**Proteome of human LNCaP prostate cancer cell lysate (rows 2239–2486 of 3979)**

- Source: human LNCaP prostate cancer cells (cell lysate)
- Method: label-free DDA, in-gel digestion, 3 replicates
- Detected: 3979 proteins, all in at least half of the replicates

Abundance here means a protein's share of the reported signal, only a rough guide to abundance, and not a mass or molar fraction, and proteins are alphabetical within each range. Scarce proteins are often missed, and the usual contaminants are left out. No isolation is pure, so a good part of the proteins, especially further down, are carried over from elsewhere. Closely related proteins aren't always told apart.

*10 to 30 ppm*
ADA (Adenosine deaminase): known location: cell membrane and cell junction; ADRM1 (Proteasomal ubiquitin receptor ADRM1): known location: cytoplasm and nucleus; AFG2A (ATPase family gene 2 protein homolog A): known location: cytoplasm and mitochondrion; AKT1 (RAC-alpha serine/threonine-protein kinase): known location: cytoplasm and nucleus; ALDH5A1 (Succinate-semialdehyde dehydrogenase, mitochondrial): known location: mitochondrion; ANKRD28 (Serine/threonine-protein phosphatase 6 regulatory ankyrin repeat subunit A): known location: nucleus and nucleoplasm; APP (Amyloid-beta precursor protein): known location: cell membrane and membrane; ARF6 (ADP-ribosylation factor 6): known location: cytoplasm and cytosol; ARPC3 (Actin-related protein 2/3 complex subunit 3): known location: cytoplasm and cytoskeleton; ATP6V1E1 (V-type proton ATPase subunit E 1): known location: apical cell membrane and cytoplasmic vesicle; ATPAF2 (ATP synthase mitochondrial F1 complex assembly factor 2): known location: mitochondrion; ATXN2 (Ataxin-2): known location: cytoplasm; B4GALT1 (Beta-1,4-galactosyltransferase 1): known location: Golgi and cell membrane; B4GAT1 (Beta-1,4-glucuronyltransferase 1): known location: Golgi; BABAM2 (BRISC and BRCA1-A complex member 2): known location: cytoplasm and nucleus; BCL2L13 (Bcl-2-like protein 13): known location: mitochondrion and nucleus; BPNT2 (Golgi-resident adenosine 3',5'-bisphosphate 3'-phosphatase): known location: Golgi; BRAT1 (Integrator complex assembly factor BRAT1): known location: nucleus and cytoplasm; C2 (Complement C2): known location: secreted and cell surface; CALU (Calumenin): known location: endoplasmic reticulum and Golgi; CAPN7 (Calpain-7): known location: nucleus; CAPZA2 (F-actin-capping protein subunit alpha-2); CARM1 (Histone-arginine methyltransferase CARM1): known location: nucleus and cytoplasm; CASTOR1 (Cytosolic arginine sensor for mTORC1 subunit 1): known location: cytoplasm and cytosol; CCDC86 (Coiled-coil domain-containing protein 86): known location: nucleus and chromosome; CDC16 (Cell division cycle protein 16 homolog): known location: cytoplasm and cytoskeleton; CEP131 (Centrosomal protein of 131 kDa): known location: cytoplasm and cytoskeleton; CERT1 (Ceramide transfer protein): known location: cytoplasm and Golgi; CFI (Complement factor I): known location: secreted and extracellular space; CFL2 (Cofilin-2): known location: nucleus and cytoplasm.
CHP1 (Calcineurin B homologous protein 1): known location: nucleus and cytoplasm; CLCC1 (Chloride channel CLIC-like protein 1): known location: endoplasmic reticulum; CLCN7 (H(+)/Cl(-) exchange transporter 7): known location: lysosome; CLDN3 (Claudin-3): known location: cell junction and tight junction; CLINT1 (Clathrin interactor 1): known location: cytoplasm and perinuclear region; COL6A2 (Collagen alpha-2(VI) chain): known location: secreted and extracellular space; CRYZL1 (Quinone oxidoreductase-like protein 1): known location: early endosome; CWF19L1 (CWF19-like protein 1); DBR1 (Lariat debranching enzyme): known location: nucleus; DERL2 (Derlin-2): known location: endoplasmic reticulum; DNAJC9 (DnaJ homolog subfamily C member 9): known location: nucleus and cytoplasm; DOLPP1 (Dolichyldiphosphatase 1): known location: endoplasmic reticulum; DPH5 (Diphthine methyl ester synthase); DUSP3 (Dual specificity protein phosphatase 3): known location: nucleus and cytoplasm; ECE1 (Endothelin-converting enzyme 1): known location: cell membrane; EIF2AK2 (Interferon-induced, double-stranded RNA-activated protein kinase): known location: cytoplasm and nucleus; EIF2B2 (Translation initiation factor eIF2B subunit beta): known location: cytoplasm and cytosol; ELP2 (Elongator complex protein 2): known location: cytoplasm and nucleus; EMC2 (ER membrane protein complex subunit 2): known location: endoplasmic reticulum; EMC8 (ER membrane protein complex subunit 8): known location: endoplasmic reticulum; EMG1 (Ribosomal RNA small subunit methyltransferase NEP1): known location: nucleus and nucleolus; ERCC6L (DNA excision repair protein ERCC-6-like): known location: chromosome and centromere; EXOSC2 (Exosome complex component RRP4): known location: cytoplasm and nucleus; EXOSC7 (Exosome complex component RRP42): known location: nucleus and nucleolus; EXOSC9 (Exosome complex component RRP45): known location: cytoplasm and nucleus; FAR1 (Fatty acyl-CoA reductase 1): known location: peroxisome; FASTKD5 (FAST kinase domain-containing protein 5, mitochondrial): known location: mitochondrion; FOXA1 (Hepatocyte nuclear factor 3-alpha): known location: nucleus; FOXRED1 (FAD-dependent oxidoreductase domain-containing protein 1): known location: mitochondrion; FTO (Alpha-ketoglutarate-dependent dioxygenase FTO): known location: nucleus and cytoplasm.
GAR1 (H/ACA ribonucleoprotein complex subunit 1): known location: nucleus and nucleolus; GATAD2A (Transcriptional repressor p66-alpha): known location: nucleus and chromosome; GLA (Alpha-galactosidase A): known location: lysosome; GLMN (Glomulin); GMPR2 (GMP reductase 2); GNAI3 (Guanine nucleotide-binding protein G(i) subunit alpha-3): known location: cytoplasm and cell membrane; GOLGA1 (Golgin subfamily A member 1): known location: Golgi and cytoplasmic vesicle; GPT2 (Alanine aminotransferase 2); GRIPAP1 (GRIP1-associated protein 1): known location: early endosome membrane and recycling endosome membrane; GSTT1 (Glutathione S-transferase theta-1): known location: cytoplasm; HAGH (Hydroxyacylglutathione hydrolase, mitochondrial): known location: mitochondrion and cytoplasm; HAX1 (HCLS1-associated protein X-1): known location: mitochondrion and endoplasmic reticulum; HCCS (Holocytochrome c-type synthase): known location: mitochondrion and membrane; HDHD3 (Haloacid dehalogenase-like hydrolase domain-containing protein 3); HEBP1 (Heme-binding protein 1): known location: cytoplasm; HERC4 (Probable E3 ubiquitin-protein ligase HERC4): known location: cytoplasm and cytosol; HINT1 (Adenosine 5'-monophosphoramidase HINT1): known location: cytoplasm and nucleus; HOOK3 (Protein Hook homolog 3): known location: cytoplasm and cytoskeleton; HPRT1 (Hypoxanthine-guanine phosphoribosyltransferase): known location: cytoplasm; HTATSF1 (17S U2 SnRNP complex component HTATSF1): known location: nucleus and chromosome; IFT25 (Intraflagellar transport protein 25 homolog): known location: cell projection and cilium; IMPDH1 (Inosine-5'-monophosphate dehydrogenase 1): known location: cytoplasm and nucleus; INTS13 (Integrator complex subunit 13): known location: nucleus and cytoplasm; IRF3 (Interferon regulatory factor 3): known location: cytoplasm and nucleus; ITFG1 (T-cell immunomodulatory protein): known location: secreted and membrane; ITPRID2 (Protein ITPRID2): known location: cytoplasm; KIAA0319L (Dyslexia-associated protein KIAA0319-like protein): known location: cytoplasmic granule membrane and Golgi; KIAA2013 (Uncharacterized protein KIAA2013): known location: membrane; KRI1 (Protein KRI1 homolog); KRR1 (KRR1 small subunit processome component homolog): known location: nucleus and nucleolus.
LCN2 (Neutrophil gelatinase-associated lipocalin): known location: secreted and cytoplasmic granule lumen; LDLR (Low-density lipoprotein receptor): known location: cell membrane and membrane; LENG9 (Leukocyte receptor cluster member 9); LGMN (Legumain): known location: lysosome; LMF2 (Lipase maturation factor 2): known location: endoplasmic reticulum; LRFN1 (Leucine-rich repeat and fibronectin type III domain-containing protein 1): known location: membrane and synapse; LRP6 (Low-density lipoprotein receptor-related protein 6): known location: cell membrane and endoplasmic reticulum; MAD2L1 (Mitotic spindle assembly checkpoint protein MAD2A): known location: nucleus and chromosome; MAK16 (Protein MAK16 homolog): known location: nucleus and nucleolus; MALT1 (Mucosa-associated lymphoid tissue lymphoma translocation protein 1): known location: cytoplasm and perinuclear region; MAN2A2 (Alpha-mannosidase 2x): known location: Golgi; MAP2K2 (Dual specificity mitogen-activated protein kinase kinase 2): known location: cytoplasm and membrane; MCMBP (Mini-chromosome maintenance complex-binding protein): known location: nucleus; MECP2 (Methyl-CpG-binding protein 2): known location: nucleus; MED17 (Mediator of RNA polymerase II transcription subunit 17): known location: nucleus; MEMO1 (Protein MEMO1); METAP2 (Methionine aminopeptidase 2): known location: cytoplasm; METTL3 (N(6)-adenosine-methyltransferase catalytic subunit METTL3): known location: nucleus and cytoplasm; MFGE8 (Lactadherin): known location: membrane and secreted; MLH1 (DNA mismatch repair protein Mlh1): known location: nucleus and chromosome; MLKL (Mixed lineage kinase domain-like protein): known location: cytoplasm and cell membrane; MOB1B (MOB kinase activator 1B): known location: cytoplasm and nucleus; MPO (Myeloperoxidase): known location: lysosome; MRPL11 (Large ribosomal subunit protein uL11m): known location: mitochondrion; MRPL13 (Large ribosomal subunit protein uL13m): known location: mitochondrion; MRPL15 (Large ribosomal subunit protein uL15m): known location: mitochondrion; MRPL16 (Large ribosomal subunit protein uL16m): known location: mitochondrion; MRPL24 (Large ribosomal subunit protein uL24m): known location: mitochondrion; MRPL45 (Large ribosomal subunit protein mL45): known location: mitochondrion; MRPL46 (Large ribosomal subunit protein mL46): known location: mitochondrion.
MRPS9 (Small ribosomal subunit protein uS9m): known location: mitochondrion; MSMO1 (Methylsterol monooxygenase 1): known location: endoplasmic reticulum; MT-ND4 (NADH-ubiquinone oxidoreductase chain 4): known location: mitochondrion; MYDGF (Myeloid-derived growth factor): known location: secreted and endoplasmic reticulum; MYO1D (Unconventional myosin-Id): known location: cytoplasm and perikaryon; NAAA (N-acylethanolamine-hydrolyzing acid amidase): known location: lysosome and membrane; NAALADL2 (Inactive N-acetylated-alpha-linked acidic dipeptidase-like protein 2): known location: membrane; NCCRP1 (F-box only protein 50): known location: cytoplasm; NELFB (Negative elongation factor B): known location: nucleus; NMT1 (Glycylpeptide N-tetradecanoyltransferase 1): known location: cytoplasm and cytosol; NOC4L (Nucleolar complex protein 4 homolog): known location: nucleus and nucleolus; NOL11 (Nucleolar protein 11): known location: nucleus and nucleolus; NT5E (5'-nucleotidase): known location: cell membrane; NUDCD1 (NudC domain-containing protein 1): known location: cytoplasm and nucleus; NUDT16 (U8 snoRNA-decapping enzyme): known location: nucleus and nucleoplasm; NUP50 (Nuclear pore complex protein Nup50): known location: nucleus and nuclear pore complex; OXSM (3-oxoacyl-[acyl-carrier-protein] synthase, mitochondrial): known location: mitochondrion; PANK4 (4'-phosphopantetheine phosphatase): known location: cytoplasm; PDK3 ([Pyruvate dehydrogenase (acetyl-transferring)] kinase isozyme 3, mitochondrial): known location: mitochondrion; PDXP (Chronophin): known location: cytoplasm and cytosol; PEX5 (Peroxisomal targeting signal 1 receptor): known location: cytoplasm and cytosol; PGP (Glycerol-3-phosphate phosphatase); PIGK (GPI-anchor transamidase): known location: endoplasmic reticulum; PIP4K2C (Phosphatidylinositol 5-phosphate 4-kinase type-2 gamma): known location: endoplasmic reticulum and cytoplasm; PITHD1 (PITH domain-containing protein 1): known location: cytoplasm; PKP1 (Plakophilin-1): known location: cell junction and desmosome; PLBD2 (Putative phospholipase B-like 2): known location: lysosome; PLCB3 (1-phosphatidylinositol 4,5-bisphosphate phosphodiesterase beta-3): known location: cytoplasm and membrane; PML (Protein PML): known location: nucleus and nucleoplasm; PNO1 (RNA-binding protein PNO1): known location: nucleus and nucleolus.
PNPLA6 (Patatin-like phospholipase domain-containing protein 6): known location: endoplasmic reticulum; POGZ (Pogo transposable element with ZNF domain): known location: nucleus and chromosome; POLA1 (DNA polymerase alpha catalytic subunit): known location: nucleus and cytoplasm; POLR1E (DNA-directed RNA polymerase I subunit RPA49): known location: nucleus and nucleolus; POLR3A (DNA-directed RNA polymerase III subunit RPC1): known location: nucleus and cytoplasm; PON2 (Serum paraoxonase/arylesterase 2): known location: membrane; PPFIA1 (Liprin-alpha-1): known location: cytoplasm and cell cortex; PPM1A (Protein phosphatase 1A): known location: nucleus and cytoplasm; PPP1CB (Serine/threonine-protein phosphatase PP1-beta catalytic subunit): known location: cytoplasm and nucleus; PPP1CC (Serine/threonine-protein phosphatase PP1-gamma catalytic subunit): known location: cytoplasm and nucleus; PPP2R5E (Serine/threonine-protein phosphatase 2A 56 kDa regulatory subunit epsilon isoform): known location: cytoplasm; PPP4R1 (Serine/threonine-protein phosphatase 4 regulatory subunit 1); PPP6C (Serine/threonine-protein phosphatase 6 catalytic subunit): known location: mitochondrion and cytoplasm; PRKACA (cAMP-dependent protein kinase catalytic subunit alpha): known location: cytoplasm and cell membrane; PRKRA (Interferon-inducible double-stranded RNA-dependent protein kinase activator A): known location: cytoplasm and perinuclear region; PRUNE1 (Exopolyphosphatase PRUNE1): known location: cytoplasm and nucleus; PSMG1 (Proteasome assembly chaperone 1): known location: cytoplasm and endoplasmic reticulum; RAB1B (Ras-related protein Rab-1B): known location: cytoplasm and membrane; RAB8A (Ras-related protein Rab-8A): known location: cell membrane and Golgi; RABL3 (Rab-like protein 3); RAI14 (Ankycorbin): known location: cytoplasm and cytoskeleton; RANBP9 (Ran-binding protein 9): known location: cytoplasm and nucleus; RAP2B (Ras-related protein Rap-2b): known location: recycling endosome membrane; RAVER1 (Ribonucleoprotein PTB-binding 1): known location: nucleus and cytoplasm; RBM15 (RNA-binding protein 15): known location: nucleus and nucleoplasm; RBM34 (RNA-binding protein 34): known location: nucleus and nucleolus; REEP6 (Receptor expression-enhancing protein 6): known location: endoplasmic reticulum and cytoplasmic vesicle; RELA (Transcription factor p65): known location: nucleus and cytoplasm; RELN (Reelin): known location: secreted and extracellular space; RETSAT (All-trans-retinol 13,14-reductase): known location: endoplasmic reticulum.
RIF1 (Telomere-associated protein RIF1): known location: nucleus and chromosome; ROCK1 (Rho-associated protein kinase 1): known location: cytoplasm and cytoskeleton; RPF2 (Ribosome production factor 2 homolog): known location: nucleus and nucleolus; RPL30 (Large ribosomal subunit protein eL30): known location: cytoplasm; RPP30 (Ribonuclease P protein subunit p30): known location: nucleus and nucleolus; RPP38 (Ribonuclease P protein subunit p38): known location: nucleus and nucleolus; RRM2B (Ribonucleoside-diphosphate reductase subunit M2 B): known location: cytoplasm and nucleus; RRS1 (Ribosome biogenesis regulatory protein homolog): known location: nucleus and nucleolus; RUFY1 (RUN and FYVE domain-containing protein 1): known location: early endosome membrane; SCCPDH (Saccharopine dehydrogenase-like oxidoreductase); SDAD1 (Protein SDA1 homolog): known location: nucleus and nucleolus; SDR39U1 (Epimerase family protein SDR39U1); SEPHS1 (Selenide, water dikinase 1): known location: cell membrane and nucleus; SERINC5 (Serine incorporator 5): known location: cell membrane and cytoplasm; SERPINB5 (Serpin B5): known location: secreted and extracellular space; SERPINI1 (Neuroserpin): known location: secreted and cytoplasmic vesicle; SIAE (Sialate O-acetylesterase): known location: lysosome and cytoplasm; SIGIRR (Single Ig IL-1-related receptor): known location: membrane; SLC25A24 (Mitochondrial adenyl nucleotide antiporter SLC25A24): known location: mitochondrion; SLC30A7 (Zinc transporter 7): known location: Golgi and cytoplasmic vesicle; SLC33A1 (Acetyl-coenzyme A transporter 1): known location: endoplasmic reticulum; SLC35A2 (UDP-galactose translocator): known location: endoplasmic reticulum and Golgi; SLC4A1AP (Kanadaptin): known location: nucleus and cytoplasm; SLIRP (SRA stem-loop-interacting RNA-binding protein, mitochondrial): known location: mitochondrion and nucleus; SMPD1 (Sphingomyelin phosphodiesterase): known location: lysosome and lipid droplet; SPTLC2 (Serine palmitoyltransferase 2): known location: endoplasmic reticulum; SREK1 (Splicing regulatory glutamine/lysine-rich protein 1): known location: nucleus; STAT2 (Signal transducer and activator of transcription 2): known location: cytoplasm and nucleus; TBC1D5 (TBC1 domain family member 5): known location: endosome membrane and cytoplasmic vesicle; TBL1XR1 (F-box-like/WD repeat-containing protein TBL1XR1): known location: nucleus.
TENT4B (Terminal nucleotidyltransferase 4B): known location: nucleus and nucleolus; TEX264 (Testis-expressed protein 264): known location: endoplasmic reticulum and cytoplasmic vesicle; TFB1M (Dimethyladenosine transferase 1, mitochondrial): known location: mitochondrion; THUMPD3 (tRNA (guanine(6)-N(2))-methyltransferase THUMP3): known location: cytoplasm; TIMM29 (Mitochondrial import inner membrane translocase subunit Tim29): known location: mitochondrion; TK1 (Thymidine kinase, cytosolic): known location: cytoplasm; TMCO1 (Calcium load-activated calcium channel): known location: endoplasmic reticulum and Golgi; TMED2 (Transmembrane emp24 domain-containing protein 2): known location: cytoplasmic vesicle membrane and cytoplasmic vesicle; TMEM41B (Transmembrane protein 41B): known location: endoplasmic reticulum and endomembrane system; TMT1A (Thiol S-methyltransferase TMT1A): known location: lipid droplet and endoplasmic reticulum; TOM1 (Target of Myb1 membrane trafficking protein): known location: cytoplasm and endosome membrane; TOM1L1 (TOM1-like protein 1): known location: Golgi and endosome membrane; TOR1AIP2 (Torsin-1A-interacting protein 2): known location: endoplasmic reticulum and nucleus; TPD52L2 (Tumor protein D54); TPT1 (Translationally-controlled tumor protein): known location: cytoplasm; TSNAX (Translin-associated protein X): known location: cytoplasm and perinuclear region; TTC13 (Tetratricopeptide repeat protein 13); TTC21B (Tetratricopeptide repeat protein 21B): known location: cytoplasm and cytoskeleton; TTC4 (Tetratricopeptide repeat protein 4): known location: nucleus and nucleoplasm; TXNDC9 (Thioredoxin domain-containing protein 9): known location: cytoplasm and nucleus; TXNRD2 (Thioredoxin reductase 2, mitochondrial): known location: mitochondrion; UBAP2 (Ubiquitin-associated protein 2): known location: nucleus and chromosome; UBE2T (Ubiquitin-conjugating enzyme E2 T): known location: nucleus; UBQLN1 (Ubiquilin-1): known location: cytoplasm and nucleus; UBR2 (E3 ubiquitin-protein ligase UBR2): known location: nucleus and chromosome; UBXN1 (UBX domain-containing protein 1): known location: cytoplasm; UCK2 (Uridine-cytidine kinase 2); UFSP2 (Ufm1-specific protease 2): known location: endoplasmic reticulum and cytoplasm; USP48 (Ubiquitin carboxyl-terminal hydrolase 48): known location: cytoplasm and nucleus; VKORC1L1 (Vitamin K epoxide reductase complex subunit 1-like protein 1): known location: endoplasmic reticulum.
VPS11 (Vacuolar protein sorting-associated protein 11 homolog): known location: endosome and late endosome membrane; VPS18 (Vacuolar protein sorting-associated protein 18 homolog): known location: late endosome membrane and lysosome; VPS52 (Vacuolar protein sorting-associated protein 52 homolog): known location: Golgi and endosome membrane; VPS8 (Vacuolar protein sorting-associated protein 8 homolog): known location: early endosome; VRK1 (Serine/threonine-protein kinase VRK1): known location: nucleus and cytoplasm; WASF2 (Actin-binding protein WASF2): known location: cytoplasm and cytoskeleton; WDR37 (WD repeat-containing protein 37): known location: cytoplasm and nucleus; XAB2 (Pre-mRNA-splicing factor SYF1): known location: nucleus.